== Rattus norvegicus Brsk1, Serine/threonine-protein kinase BRSK1 ==

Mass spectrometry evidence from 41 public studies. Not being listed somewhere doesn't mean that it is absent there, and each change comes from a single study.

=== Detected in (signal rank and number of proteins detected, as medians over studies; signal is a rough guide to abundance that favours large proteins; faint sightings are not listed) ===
lateral septum; #820 of 3800 (1 study)
spinal cord; #1100 of 5500 (4 studies, 310 to 1800)
neocortex; #1000 of 3300 (1 study)
hippocampus; #1300 of 4200 (10 studies, middle half 1200 to 1600)
medial amygdala; #1400 of 4500 (1 study)
medial prefrontal cortex; #1600 of 4500 (1 study)
frontal cortex; #1900 of 5800 (2 studies, 1300 to 2600)
brain; #1500 of 3300 (8 studies, middle half 1300 to 2000)
cerebral cortex; #1700 of 3900 (1 study)
cortical neurons; #1600 of 3300 (2 studies, 1400 to 1800)
cerebellar white matter; #2000 of 4900 (1 study)
nucleus accumbens; #2300 of 5900 (2 studies, 1800 to 2800)
cerebellum molecular layer; #2100 of 5100 (1 study)
trigeminal ganglion; #2500 of 4800 (1 study)
INS-1 832/13 cells; #2200 of 3200 (1 study)
neurointermediate lobe of pituitary; #4100 of 7300 (2 studies, 3200 to 4900)
INS-1E cells; #6800 of 10000 (1 study)

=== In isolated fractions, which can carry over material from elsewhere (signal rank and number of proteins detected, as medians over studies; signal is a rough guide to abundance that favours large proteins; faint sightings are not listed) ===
brain, synaptic vesicles; #480 of 3200 (1 study)
cultured neurons, membranes; #610 of 2300 (1 study)
frontal cortex, synaptosomes; #1100 of 6700 (1 study)
hippocampus, synaptoneurosomes; #900 of 3800 (1 study)

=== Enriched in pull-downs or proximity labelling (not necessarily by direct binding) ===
wild-type 14-3-3 pull-down vs K49E mutant 14-3-3 pull-down, both with vehicle — GST-14-3-3 epsilon pull-downs from cortical neuron lysate of embryonic rats — 12x (n=3)

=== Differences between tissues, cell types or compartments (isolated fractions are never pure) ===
liver vs brain — Rattus norvegicus — quantified only in brain (n=8, technical repeats)

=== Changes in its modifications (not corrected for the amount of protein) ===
S399 and/or S413 phosphorylation (B2DD29): aripiprazole vs untreated — differentiated rat L6 myotubes — 1.8x lower (n=4)